Homo sapiens PCGF1 Polycomb group RING finger protein 1

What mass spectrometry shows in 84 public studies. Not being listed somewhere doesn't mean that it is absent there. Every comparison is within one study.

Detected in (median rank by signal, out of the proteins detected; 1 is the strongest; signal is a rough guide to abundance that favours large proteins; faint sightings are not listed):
• Flp-In T-REx 293 cells; rank 2500 of 8300 (1 study)
• testis; rank 1300 of 2000 (1 study)
• MIA PaCa-2 cells; rank 3600 of 8600 (1 study)
• OV231 cells; rank 3600 of 7200 (1 study)
• HEK293 cells; rank 3800 of 7500 (11 studies, middle half 3300 to 4200)
• NB4 cells; rank 3500 of 6000 (1 study)
• HEL92.1.7 cells; rank 3700 of 5800 (1 study)
• HEK293 Flp-In cells; rank 4500 of 8400 (1 study)
• PEO1 cells; rank 3900 of 6300 (1 study)
• D283 Med cells; rank 4800 of 9600 (1 study)
• OVCAR-3 cells; rank 4700 of 8700 (2 studies, 3100 to 6300)
• T-REx-293 cells; rank 4800 of 8900 (1 study)
• THP-1 cells; rank 4000 of 6100 (1 study)
• HEK293T cells; rank 4600 of 8100 (5 studies, 3200 to 5200)
• SK-N-BE(2) cells; rank 4500 of 7600 (1 study)
• lymphoma cell lines; rank 5100 of 9100 (1 study)
• LP-1 cells; rank 4900 of 8100 (1 study)
• MCF7 cells; rank 5100 of 8900 (1 study)
• K562 cells; rank 4700 of 7300 (4 studies, 3900 to 5600)
• CD4+ T cells; rank 4800 of 7700 (2 studies, 4600 to 5100)
• OV81.2 cells; rank 4700 of 7200 (1 study)
• SW480 cells; rank 5100 of 8500 (1 study)
• A2780 cells; rank 4800 of 7300 (1 study)
• iPSC-derived dopaminergic neurons; rank 5300 of 8800 (1 study)
• induced pluripotent stem cells; rank 5400 of 8500 (2 studies, 4200 to 6600)
• PANC-1 cells; rank 5300 of 8200 (2 studies, 5300 to 5400)
• TT cells; rank 5300 of 8100 (1 study)
• Flp-In 293 cells; rank 5200 of 7700 (1 study)
• SH-SY5Y cells; rank 5800 of 9400 (3 studies, 4800 to 6200)
• OPM-2 cells; rank 5400 of 8100 (1 study)
• A549 cells; rank 5600 of 8400 (2 studies, 4800 to 6300)
• Jurkat cells; rank 5700 of 8400 (2 studies, 5400 to 5900)
• mobilized peripheral blood CD34+ cells; rank 5700 of 8300 (1 study)
• LS180 cells; rank 6700 of 11000 (1 study)
• Merkel cell carcinoma xenograft tumor (Homo sapiens with Mus musculus); rank 6700 of 11000 (1 study)
• PSN1 cells; rank 6200 of 8900 (1 study)
• prostate cancer cells; rank 6400 of 9600 (1 study)
• NCI-H660 cells; rank 6500 of 9500 (1 study)
• Huh7 cells; rank 7000 of 10000 (2 studies, 6800 to 7200)
• 1321N1 cells; rank 7200 of 11000 (1 study)

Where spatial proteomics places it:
• nucleus; NCI-H1568 cells, NCI-H1975 cells, NCI-H2009 cells, NCI-H727 cells, HEK293 cells
• nucleus, including speckles; HCC827 cells, MCF7 cells, NCI-H322 cells

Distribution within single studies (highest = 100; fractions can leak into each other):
• LCC2 cells 100, SK-BR-3 cells 80, HCC1569 cells 74, HCC1187 cells 73, down to HCC70 cells 51
• fractions of neural stem cells: nucleus 100, whole 15, cytosol 11

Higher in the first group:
• heat shock vs control, in crude chromatin fraction of human HEK293 cells: 2-fold (n=3)
• HBO1 overexpression vs empty vector, in human HEK293T cells: quantified only in HBO1 overexpression (n=3)
• chronic heat stress 39 °C for 1 day vs 37 °C, wild type, in human HEK293T cells: 1.9-fold (n=3)
• cPDS vs untreated, in human HEK293T cells: 1.8-fold (n=5)
• day 5 vs day 3 of doxycycline-induced NGN3 differentiation, in human NGN3-inducible iPSC-derived neurons (NGN3m line) differentiated in culture: 1.6-fold (n=3)
• large cell neuroendocrine carcinoma vs adenocarcinoma, in early-stage non-small cell lung cancer tumours: 1.7-fold (n=10)
• tamoxifen-resistant (TAMR) vs parental, both serum-starved and unstimulated, in human MCF7 breast cancer cells: 2.2-fold (n=3)

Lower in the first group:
• BI03058451 (1 µM, 24 h) vs DMSO, in human HEK293 cells: 1.5-fold (n=3)
• cycloheximide (100 µg/ml, 24 h) vs DMSO, in human HEK293 cells: 1.5-fold (n=3)
• CC-885 (1 µM, 24 h) vs DMSO, in human HEK293 cells: 1.5-fold (n=3)
• day 17 of differentiation vs day 0, in human induced pluripotent stem cells differentiated into keratinocytes in culture: 2.6-fold (n=5)
• heat shock (0 h recovery) vs mock shock, in NP-40-soluble proteins of human K562 cells: 1.8-fold (n=3)
• heat shock (1 h recovery) vs mock shock, in NP-40-soluble proteins of human K562 cells: 1.4-fold (n=3)
• heat shock (2 h recovery) vs mock shock, in NP-40-soluble proteins of human K562 cells: 1.7-fold (n=3)
• RMC-7977 (168 h) vs DMSO, in human PANC-1 pancreatic cancer cells: 1.5-fold (n=3)
• differentiation for 10 days vs undifferentiated, wild type, in human SH-SY5Y neuroblastoma cells: 3.1-fold (n=3)
• MVA infection (12 h) vs mock-infected (12 h), in PMA-differentiated human THP-1 macrophages: 1.4-fold (n=2)
• MVA infection with cytosine arabinoside (12 h) vs mock-infected (12 h), in PMA-differentiated human THP-1 macrophages: 1.4-fold (n=2)

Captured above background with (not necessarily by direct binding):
• RING1B pull-down vs IgG control, cycling cells, in anti-RING1B pull-downs from human fibroblasts vs anti-IgG pull-downs from human fibroblasts: quantified only in Cycling RING1B (n=3)
• RING1B pull-down vs IgG control, quiescent cells, in anti-RING1B pull-downs from human fibroblasts vs anti-IgG pull-downs from human fibroblasts: quantified only in Quiescent RING1B (n=3)
• BirA*-GR pull-down vs BirA* alone, both with dexamethasone, in BioID streptavidin pull-downs of BirA*-GR from human Flp-In T-REx 293 cells vs streptavidin pull-downs of BirA* control from human Flp-In T-REx 293 cells: 30-fold (n=2)
• PIH1D1 BioID vs EGFP BioID, with FBS, in streptavidin pull-downs of BioID-labelled proteins from human Flp-In T-REx 293 cells: quantified only in PIH1D1 FBS (n=3)
• UXT BioID vs EGFP BioID, with FBS, in streptavidin pull-downs of BioID-labelled proteins from human Flp-In T-REx 293 cells: quantified only in UXT FBS (n=3)
• PSMA4-miniTurbo pull-down vs miniTurbo-only control pull-down, both untreated, in streptavidin pull-downs of biotinylated proteins from human HEK293 (Flp-In T-REx) cells expressing PSMA4-miniTurbo vs streptavidin pull-downs of biotinylated proteins from human HEK293 (Flp-In T-REx) cells expressing miniTurbo alone: 2.5-fold (n=4)
• EPOP L40A pull-down vs GFP alone, in anti-FLAG pull-downs from human HEK293 cells stably expressing FLAG-HA-EPOP vs anti-FLAG pull-downs from human HEK293 cells stably expressing FLAG-HA-GFP: quantified only in EPOP L40A (n=4)
• N-terminal BirA-PAX3-FOXO1 proximity labelling vs BirA alone, in streptavidin pull-downs of biotinylated proteins from human HEK293T cells: 13-fold (n=4)
• C-terminal BirA-PAX3-FOXO1 proximity labelling vs BirA alone, in streptavidin pull-downs of biotinylated proteins from human HEK293T cells: 21-fold (n=4)
• ZNF746 miniTurbo pull-down (DMSO) vs NLS-miniTurbo control, in streptavidin pull-downs of biotinylated proteins from human HEK293T cells expressing miniTurbo fusions: quantified only in ZNF746 DMSO (n=3)
• GFP-USP7 pull-down vs GFP alone, in anti-GFP pull-downs from human K562 cells: quantified only in GFP-USP7 (n=3)
• C/EBPα p42-BirA vs BirA alone, in neutravidin pull-downs of biotinylated proteins from human NB4 cells expressing BirA ligase: 3.9-fold (n=8)
• C/EBPα p30-BirA vs BirA alone, in neutravidin pull-downs of biotinylated proteins from human NB4 cells expressing BirA ligase: 3-fold (n=4)
• EZH2 ProtA-TurboID vs IgG control, after DMSO, in human NCI-H69 small cell lung cancer cells: 2.1-fold (n=3)
• anti-BCOR pull-down vs rabbit IgG, DMSO-treated cells, in RIME pull-downs from human OCI-Ly7 lymphoma cells: quantified only in BCOR DMSO (n=4)
• BCOR pull-down vs IgG control, in anti-BCOR and control IgG immunoprecipitates from low-passage human retinoblastoma cell lines: quantified only in BCOR pulldown (n=3)
• NS5 BioID vs negative control, in BioID proximity-labelled proteins from human T-REx HEK293 cells: 5.6-fold (n=4)

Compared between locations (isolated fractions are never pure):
• nucleus vs cytosol, resting cells, in Homo sapiens CD4+ T cells: 5.5-fold higher (n=3)
• nucleus vs cytoplasm in mock-infected cells, in Homo sapiens cultured cells: quantified only in mock nucleus (n=4)
• nuclear fraction vs cytoplasmic fraction, in Homo sapiens HEK293F cells: quantified only in nucleus input (n=4)
• hiPS cells vs HEK293 cells, both carrying inducible KRAB-dCas9, in Homo sapiens: quantified only in HEK293 (n=3)
• nucleus vs whole cell input, in human neural stem cells: 6-fold higher (n=4)
• nucleus vs cytosol, in human neural stem cells: 8.3-fold higher (n=4)

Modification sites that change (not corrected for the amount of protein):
• S3 phosphorylation (Q9BSM1): SCF (8 min) vs untreated, in human skin-derived mast cells cultured from skin: 1.9-fold lower (n=3)
• S3 phosphorylation (Q9BSM1): SCF (8 min) vs untreated, in human skin-derived mast cells cultured from foreskin tissue: 1.9-fold lower (n=3)